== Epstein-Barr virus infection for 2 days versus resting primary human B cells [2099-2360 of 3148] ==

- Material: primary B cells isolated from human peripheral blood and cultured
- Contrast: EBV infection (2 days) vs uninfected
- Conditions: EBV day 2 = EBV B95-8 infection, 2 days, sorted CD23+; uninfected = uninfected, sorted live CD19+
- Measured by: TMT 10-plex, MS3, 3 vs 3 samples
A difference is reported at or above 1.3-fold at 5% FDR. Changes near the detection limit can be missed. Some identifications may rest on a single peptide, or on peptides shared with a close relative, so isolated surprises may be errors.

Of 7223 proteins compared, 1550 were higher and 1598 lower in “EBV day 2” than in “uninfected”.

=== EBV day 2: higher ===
- RPL7 – Large ribosomal subunit protein uL30 | 1.5x
- MED15 – Mediator of RNA polymerase II transcription subunit 15 | 1.5x
- NOL7 – U3 small nucleolar RNA-associated protein NOL7 | 1.5x
- SNAPC1 – snRNA-activating protein complex subunit 1 | 1.5x
- RABGGTB – Geranylgeranyl transferase type-2 subunit beta | 1.5x
- HSPA9 – Stress-70 protein, mitochondrial | 1.5x
- FASTKD5 – FAST kinase domain-containing protein 5, mitochondrial | 1.5x
- PFDN2 – Prefoldin subunit 2 | 1.5x
- RPS4X – Small ribosomal subunit protein eS4, X isoform | 1.5x
- ASXL1 – Polycomb group protein ASXL1 | 1.5x
- ZMAT3 – Zinc finger matrin-type protein 3 | 1.5x
- CDC27 – Cell division cycle protein 27 homolog | 1.5x
- MRPL39 – Large ribosomal subunit protein mL39 | 1.5x
- LRPPRC – Leucine-rich PPR motif-containing protein, mitochondrial | 1.5x
- RPS18 – Small ribosomal subunit protein uS13 | 1.5x
- DDX19A – ATP-dependent RNA helicase DDX19A | 1.5x
- SPTLC2 – Serine palmitoyltransferase 2 | 1.5x
- TARBP2 – RISC-loading complex subunit TARBP2 | 1.5x
- IPO5 – Importin-5 | 1.5x
- ZNF277 – Zinc finger protein 277 | 1.5x
- ATR – Serine/threonine-protein kinase ATR | 1.5x
- PSMC3IP – Homologous-pairing protein 2 homolog | 1.5x
- TOMM22 – Mitochondrial import receptor subunit TOM22 homolog | 1.5x
- PDRG1 – p53 and DNA damage-regulated protein 1 | 1.5x
- RPL27 – Large ribosomal subunit protein eL27 | 1.5x
- TTC1 – Tetratricopeptide repeat protein 1 | 1.5x
- GALNT2 – Polypeptide N-acetylgalactosaminyltransferase 2 | 1.5x
- ARMCX2 – Armadillo repeat-containing X-linked protein 2 | 1.5x
- UXT – Protein UXT | 1.5x
- DNAJC2 – DnaJ homolog subfamily C member 2 | 1.5x
- HYPK – Huntingtin-interacting protein K | 1.5x
- POLE – DNA polymerase epsilon catalytic subunit A | 1.5x
- POP1 – Ribonucleases P/MRP protein subunit POP1 | 1.5x
- ATP1B3 – Sodium/potassium-transporting ATPase subunit beta-3 | 1.5x
- LSG1 – Large subunit GTPase 1 homolog | 1.5x
- SIRPA – Tyrosine-protein phosphatase non-receptor type substrate 1 | 1.5x
- TET3 – Methylcytosine dioxygenase TET3 | 1.5x
- SLC27A4 – Long-chain fatty acid transport protein 4 | 1.5x
- LUZP1 – Leucine zipper protein 1 | 1.5x
- TRIM11 – E3 ubiquitin-protein ligase TRIM11 | 1.5x
- TOE1 – Target of EGR1 protein 1 | 1.5x
- HECTD1 – E3 ubiquitin-protein ligase HECTD1 | 1.5x
- ECSIT – Evolutionarily conserved signaling intermediate in Toll pathway, mitochondrial | 1.5x
- YARS1 – Tyrosine--tRNA ligase, cytoplasmic | 1.5x
- ASCC1 – Activating signal cointegrator 1 complex subunit 1 | 1.5x
- CLPTM1 – Putative lipid scramblase CLPTM1 | 1.5x
- MED27 – Mediator of RNA polymerase II transcription subunit 27 | 1.5x
- NAA10 – N-alpha-acetyltransferase 10 | 1.5x
- MRPS6 – Small ribosomal subunit protein bS6m | 1.5x
- RNF149 – E3 ubiquitin-protein ligase RNF149 | 1.5x
- PNPT1 – Polyribonucleotide nucleotidyltransferase 1, mitochondrial | 1.5x
- RRP1B – Ribosomal RNA processing protein 1 homolog B | 1.5x
- KDM5D – Lysine-specific demethylase 5D | 1.5x
- SEC11C – Signal peptidase complex catalytic subunit SEC11C | 1.5x
- MAD2L2 – Mitotic spindle assembly checkpoint protein MAD2B | 1.5x
- SRPRB – Signal recognition particle receptor subunit beta | 1.5x
- CDCA2 – Cell division cycle-associated protein 2 | 1.5x
- ATF7 – Cyclic AMP-dependent transcription factor ATF-7 | 1.5x
- SERBP1 – SERPINE1 mRNA-binding protein 1 | 1.5x
- SLC4A1AP – Kanadaptin | 1.5x
- MRPS27 – Small ribosomal subunit protein mS27 | 1.5x
- NUDT12 – NAD-capped RNA hydrolase NUDT12 | 1.5x
- METTL1 – tRNA (guanine-N(7)-)-methyltransferase | 1.5x
- OAS2 – 2'-5'-oligoadenylate synthase 2 | 1.5x
- CHP1 – Calcineurin B homologous protein 1 | 1.5x
- ZBTB33 – Transcriptional regulator Kaiso | 1.5x
- DPH7 – Diphthine methyltransferase | 1.5x
- CRTAP – Cartilage-associated protein | 1.5x
- NAA15 – N-alpha-acetyltransferase 15, NatA auxiliary subunit | 1.5x
- CAD – Multifunctional protein CAD | 1.5x
- HDAC4 – Histone deacetylase 4 | 1.5x
- ZNF609 – Zinc finger protein 609 | 1.5x
- EIF3I – Eukaryotic translation initiation factor 3 subunit I | 1.5x
- HSPA14 – Heat shock 70 kDa protein 14 | 1.5x
- DCAF1 – DDB1- and CUL4-associated factor 1 | 1.5x
- PSME4 – Proteasome activator complex subunit 4 | 1.5x
- OCIAD2 – OCIA domain-containing protein 2 | 1.5x
- EHBP1 – EH domain-binding protein 1 | 1.5x
- YBEY – Endoribonuclease YbeY | 1.5x
- FAM136A – Protein FAM136A | 1.5x
- TRDMT1 – tRNA (cytosine(38)-C(5))-methyltransferase | 1.5x
- SMYD2 – N-lysine methyltransferase SMYD2 | 1.5x
- MED26 – Mediator of RNA polymerase II transcription subunit 26 | 1.5x
- POLR1G – DNA-directed RNA polymerase I subunit RPA34 | 1.5x
- GPKOW – G-patch domain and KOW motifs-containing protein | 1.5x
- SPINT1 – Kunitz-type protease inhibitor 1 | 1.5x
- DCAF5 – DDB1- and CUL4-associated factor 5 | 1.5x
- EIF2S1 – Eukaryotic translation initiation factor 2 subunit 1 | 1.5x
- WDR41 – WD repeat-containing protein 41 | 1.5x
- MASTL – Serine/threonine-protein kinase greatwall | 1.5x
- EDEM3 – ER degradation-enhancing alpha-mannosidase-like protein 3 | 1.5x
- GLMN – Glomulin | 1.5x
- NLRC5 – Protein NLRC5 | 1.5x
- CHCHD1 – Small ribosomal subunit protein mS37 | 1.5x
- RPS25 – Small ribosomal subunit protein eS25 | 1.5x
- MAN2B1 – Lysosomal alpha-mannosidase | 1.5x
- CBFA2T3 – Protein CBFA2T3 | 1.5x
- ITPRID2 – Protein ITPRID2 | 1.5x
- GBA1 – Lysosomal acid glucosylceramidase | 1.5x
- DUSP11 – RNA/RNP complex-1-interacting phosphatase | 1.5x
- PIK3AP1 – Phosphoinositide 3-kinase adapter protein 1 | 1.5x
- DCAF16 – DDB1- and CUL4-associated factor 16 | 1.5x
- CHMP5 – Charged multivesicular body protein 5 | 1.5x
- RPL32 – Large ribosomal subunit protein eL32 | 1.5x
- EIF2S2 – Eukaryotic translation initiation factor 2 subunit 2 | 1.5x
- NCL – Nucleolin | 1.5x
- TANGO6 – Transport and Golgi organization protein 6 homolog | 1.5x
- BIRC2 – Baculoviral IAP repeat-containing protein 2 | 1.5x
- ELOVL5 – Very long chain fatty acid elongase 5 | 1.5x
- PPIF – Peptidyl-prolyl cis-trans isomerase F, mitochondrial | 1.5x
- NOC2L – Nucleolar complex protein 2 homolog | 1.5x
- SUGT1 – Protein SGT1 homolog | 1.5x
- SQSTM1 – Sequestosome-1 | 1.5x
- NSD1 – Histone-lysine N-methyltransferase, H3 lysine-36 specific | 1.5x
- CHD8 – Chromodomain-helicase-DNA-binding protein 8 | 1.5x
- ARFIP2 – Arfaptin-2 | 1.5x
- CIP2A – Protein CIP2A | 1.5x
- STOM – Stomatin | 1.5x
- CENPU – Centromere protein U | 1.5x
- ANKZF1 – tRNA endonuclease ANKZF1 | 1.5x
- IFRD2 – Interferon-related developmental regulator 2 | 1.5x
- ZCCHC9 – Zinc finger CCHC domain-containing protein 9 | 1.5x
- TSPYL1 – Testis-specific Y-encoded-like protein 1 | 1.5x
- CFAP298 – Cilia- and flagella-associated protein 298 | 1.5x
- GTF2H2 – General transcription factor IIH subunit 2 | 1.5x
- ZNF622 – Cytoplasmic 60S subunit biogenesis factor ZNF622 | 1.5x
- GFPT1 – Glutamine--fructose-6-phosphate aminotransferase [isomerizing] 1 | 1.5x
- KTI12 – Protein KTI12 homolog | 1.5x
- CMSS1 – Protein CMSS1 | 1.5x
- EIF3G – Eukaryotic translation initiation factor 3 subunit G | 1.5x
- RPL35A – Large ribosomal subunit protein eL33 | 1.5x

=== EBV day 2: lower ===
- AFTPH – Aftiphilin | 1.4x
- FAM168A – Protein FAM168A | 1.4x
- AGPAT5 – 1-acyl-sn-glycerol-3-phosphate acyltransferase epsilon | 1.4x
- MICALL1 – MICAL-like protein 1 | 1.4x
- ITSN1 – Intersectin-1 | 1.4x
- PTPN7 – Tyrosine-protein phosphatase non-receptor type 7 | 1.4x
- RAB1B – Ras-related protein Rab-1B | 1.4x
- SNX5 – Sorting nexin-5 | 1.4x
- IST1 – IST1 homolog | 1.4x
- LY9 – T-lymphocyte surface antigen Ly-9 | 1.4x
- CABIN1 – Calcineurin-binding protein cabin-1 | 1.4x
- TTC7A – Tetratricopeptide repeat protein 7A | 1.4x
- GRAP – GRB2-related adapter protein | 1.4x
- KAT7 – Histone acetyltransferase KAT7 | 1.4x
- NDUFA13 – NADH dehydrogenase [ubiquinone] 1 alpha subcomplex subunit 13 | 1.4x
- STK24 – Serine/threonine-protein kinase 24 | 1.4x
- NECAP2 – Adaptin ear-binding coat-associated protein 2 | 1.4x
- STK39 – STE20/SPS1-related proline-alanine-rich protein kinase | 1.4x
- LAMP1 – Lysosome-associated membrane glycoprotein 1 | 1.4x
- SCO1 – Protein SCO1 homolog, mitochondrial | 1.4x
- TRIQK – Triple QxxK/R motif-containing protein | 1.4x
- SEC23A – Protein transport protein Sec23A | 1.4x
- ZNF146 – Zinc finger protein OZF | 1.4x
- MPG – DNA-3-methyladenine glycosylase | 1.4x
- RFXAP – Regulatory factor X-associated protein | 1.4x
- LBR – Delta(14)-sterol reductase LBR | 1.4x
- SPAST – Spastin | 1.4x
- EPN1 – Epsin-1 | 1.4x
- BCAT2 – Branched-chain-amino-acid aminotransferase, mitochondrial | 1.4x
- BCL11A – BCL11 transcription factor A | 1.4x
- CARHSP1 – Calcium-regulated heat-stable protein 1 | 1.4x
- VPS11 – Vacuolar protein sorting-associated protein 11 homolog | 1.4x
- DARS2 – Aspartate--tRNA ligase, mitochondrial | 1.4x
- ITPR2 – Inositol 1,4,5-trisphosphate-gated calcium channel ITPR2 | 1.4x
- ITGB7 – Integrin beta-7 | 1.4x
- MICAL1 – [F-actin]-monooxygenase MICAL1 | 1.4x
- AFF3 – AF4/FMR2 family member 3 | 1.4x
- EHHADH – Peroxisomal bifunctional enzyme | 1.4x
- DIPK1A – Divergent protein kinase domain 1A | 1.4x
- ATP5PO – ATP synthase peripheral stalk subunit OSCP, mitochondrial | 1.4x
- RABL6 – Rab-like protein 6 | 1.4x
- WASHC4 – WASH complex subunit 4 | 1.4x
- FHL1 – Four and a half LIM domains protein 1 | 1.4x
- SMAP – Small acidic protein | 1.4x
- PPP1R9B – Neurabin-2 | 1.4x
- PPIL3 – Peptidyl-prolyl cis-trans isomerase-like 3 | 1.4x
- HMGB3 – High mobility group protein B3 | 1.4x
- FLNB – Filamin-B | 1.4x
- SBF1 – Myotubularin-related protein 5 | 1.4x
- FGGY – FGGY carbohydrate kinase domain-containing protein | 1.4x
- ARHGEF6 – Rho guanine nucleotide exchange factor 6 | 1.4x
- TACC3 – Transforming acidic coiled-coil-containing protein 3 | 1.4x
- PIK3CD – Phosphatidylinositol 4,5-bisphosphate 3-kinase catalytic subunit delta isoform | 1.4x
- CASP1 – Caspase-1 | 1.4x
- ZHX2 – Zinc fingers and homeoboxes protein 2 | 1.4x
- H2BC26 – Histone H2B type 3-B | 1.4x
- PUDP – Pseudouridine-5'-phosphatase | 1.4x
- ADPRS – ADP-ribosylhydrolase ARH3 | 1.4x
- FAHD2B – Oxaloacetate tautomerase FAHD2B, mitochondrial | 1.4x
- ALDOC – Fructose-bisphosphate aldolase C | 1.4x
- TNFRSF13C – Tumor necrosis factor receptor superfamily member 13C | 1.4x
- KIFBP – KIF-binding protein | 1.4x
- RO60 – RNA-binding protein RO60 | 1.4x
- TCEA1 – Transcription elongation factor A protein 1 | 1.4x
- DPY30 – Protein dpy-30 homolog | 1.4x
- NCK1 – SH2/SH3 adapter protein NCK1 | 1.4x
- SLC4A2 – Anion exchange protein 2 | 1.4x
- PML – Protein PML | 1.4x
- NDRG1 – Protein NDRG1 | 1.4x
- DNAJC13 – DnaJ homolog subfamily C member 13 | 1.4x
- PFKL – ATP-dependent 6-phosphofructokinase, liver type | 1.4x
- SAV1 – Protein salvador homolog 1 | 1.4x
- BACH1 – Transcription regulator protein BACH1 | 1.4x
- SP100 – Nuclear autoantigen Sp-100 | 1.4x
- STAT2 – Signal transducer and activator of transcription 2 | 1.4x
- TAF4 – Transcription initiation factor TFIID subunit 4 | 1.4x
- VEZF1 – Vascular endothelial zinc finger 1 | 1.4x
- RPA1 – Replication protein A 70 kDa DNA-binding subunit | 1.4x
- NUMB – Protein numb homolog | 1.4x
- COX6B1 – Cytochrome c oxidase subunit 6B1 | 1.4x
- MMUT – Methylmalonyl-CoA mutase, mitochondrial | 1.4x
- SAMSN1 – SAM domain-containing protein SAMSN-1 | 1.4x
- SH3GLB1 – Endophilin-B1 | 1.4x
- CAPN7 – Calpain-7 | 1.4x
- NRF1 – Nuclear respiratory factor 1 | 1.4x
- PPP1R7 – Protein phosphatase 1 regulatory subunit 7 | 1.4x
- NSD3 – Histone-lysine N-methyltransferase NSD3 | 1.4x
- ZFYVE26 – Zinc finger FYVE domain-containing protein 26 | 1.4x
- VPS26C – Vacuolar protein sorting-associated protein 26C | 1.4x
- CZIB – CXXC motif containing zinc binding protein | 1.4x
- TP53I11 – Tumor protein p53-inducible protein 11 | 1.4x
- SLC44A1 – Choline transporter-like protein 1 | 1.4x
- ESYT2 – Extended synaptotagmin-2 | 1.4x
- METTL3 – N(6)-adenosine-methyltransferase catalytic subunit METTL3 | 1.4x
- RAB22A – Ras-related protein Rab-22A | 1.4x
- RAB30 – Ras-related protein Rab-30 | 1.4x
- HEXD – Hexosaminidase D | 1.4x
- BRCC3 – Lys-63-specific deubiquitinase BRCC36 | 1.4x
- FAM133A – Protein FAM133A | 1.4x
- CISD1 – CDGSH iron-sulfur domain-containing protein 1 | 1.4x
- TRIOBP – TRIO and F-actin-binding protein | 1.4x
- CCDC32 – Coiled-coil domain-containing protein 32 | 1.4x
- TSN – Translin | 1.4x
- ENO2 – Gamma-enolase | 1.4x
- SLFN13 – Schlafen family member 13 | 1.4x
- LY75 – Lymphocyte antigen 75 | 1.4x
- DNAJC10 – DnaJ homolog subfamily C member 10 | 1.4x
- NADSYN1 – Glutamine-dependent NAD(+) synthetase | 1.4x
- RNASEH2A – Ribonuclease H2 subunit A | 1.4x
- PTK2B – Protein-tyrosine kinase 2-beta | 1.4x
- DHRS7 – Dehydrogenase/reductase SDR family member 7 | 1.4x
- CARS2 – Probable cysteine--tRNA ligase, mitochondrial | 1.4x
- RNPEP – Aminopeptidase B | 1.4x
- ZCCHC17 – Zinc finger CCHC domain-containing protein 17 | 1.4x
- ARID5A – AT-rich interactive domain-containing protein 5A | 1.4x
- MAD2L1BP – MAD2L1-binding protein | 1.4x
- CNPY3 – Protein canopy homolog 3 | 1.4x
- ZNF268 – Zinc finger protein 268 | 1.4x
- MEAK7 – MTOR-associated protein MEAK7 | 1.4x
- LYN – Tyrosine-protein kinase Lyn | 1.4x
- ZBP1 – Z-DNA-binding protein 1 | 1.4x
- SOD2 – Superoxide dismutase [Mn], mitochondrial | 1.4x
- MAPRE2 – Microtubule-associated protein RP/EB family member 2 | 1.4x
- NUCKS1 – Nuclear ubiquitous casein and cyclin-dependent kinase substrate 1 | 1.4x
- CEP128 – Centrosomal protein of 128 kDa | 1.4x
- TRIM65 – E3 ubiquitin-protein ligase TRIM65 | 1.4x
- GABPA – GA-binding protein alpha chain | 1.4x
- CYP20A1 – Cytochrome P450 20A1 | 1.4x
- RABEP2 – Rab GTPase-binding effector protein 2 | 1.4x
- CCR6 – C-C chemokine receptor type 6 | 1.4x
- RASSF4 – Ras association domain-containing protein 4 | 1.4x